Title: Bos taurus PDCD6IP – Programmed cell death 6 interacting protein

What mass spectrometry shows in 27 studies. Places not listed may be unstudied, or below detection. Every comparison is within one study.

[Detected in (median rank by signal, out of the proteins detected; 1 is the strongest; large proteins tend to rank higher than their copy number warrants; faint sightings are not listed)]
MDBK cells: rank 130 of 3100 (1 study)
MDBK cells (Bos taurus with Caprine alphaherpesvirus 1): rank 130 of 3100 (1 study)
rumen epithelium: rank 140 of 3000 (1 study)
arcuate nucleus: rank 230 of 4300 (1 study)
kidney: rank 290 of 5200 (1 study)
oocytes: rank 170 of 840 (1 study)
embryo: rank 280 of 1700 (1 study)
submandibular gland: rank 400 of 3100 (1 study)
8-12 cell embryo: rank 330 of 1600 (1 study)
anterior pituitary: rank 520 of 3800 (1 study)
blastocyst: rank 400 of 2200 (2 studies, 250 to 560)
4-6 cell embryo: rank 390 of 1600 (1 study)
testis: rank 740 of 4400 (1 study)
endometrial epithelial cells: rank 540 of 1700 (1 study)
granulosa cells: rank 870 of 4100 (1 study)
milk somatic cells: rank 690 of 1500 (1 study)
myoblasts: rank 1300 of 4800 (1 study)
cerebral cortex: rank 720 of 1200 (1 study)
skeletal muscle: rank 630 of 940 (1 study)
peripheral blood lymphocytes: rank 910 of 1900 (1 study)
corpus luteum: rank 890 of 1700 (1 study)
cumulus cells: rank 1000 of 2100 (1 study)

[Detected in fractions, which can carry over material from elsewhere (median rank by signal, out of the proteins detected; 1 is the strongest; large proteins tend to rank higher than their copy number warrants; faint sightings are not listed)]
BL20 cells, extracellular vesicles (Bos taurus with Theileria annulata): rank 28 of 810 (1 study)
seminal plasma, extracellular vesicles: rank 54 of 1800 (1 study)
lens cortex, insoluble fraction: rank 59 of 1200 (1 study)
uterine fluid, extracellular vesicles: rank 160 of 1600 (2 studies, 64 to 260)
lens cortex, soluble fraction: rank 170 of 710 (1 study)
oviduct, decellularized extracellular matrix: rank 580 of 2500 (1 study)
rod outer segments, membranes: rank 670 of 2900 (1 study)

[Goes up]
corpus luteum of German Fleckvieh dairy cows; pregnancy month >7 vs month 1-2: 2.5-fold (n=8)

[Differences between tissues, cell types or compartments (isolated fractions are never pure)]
Bos taurus decellularized extracellular matrix; endometrium vs oviduct: 1.6-fold lower (n=10)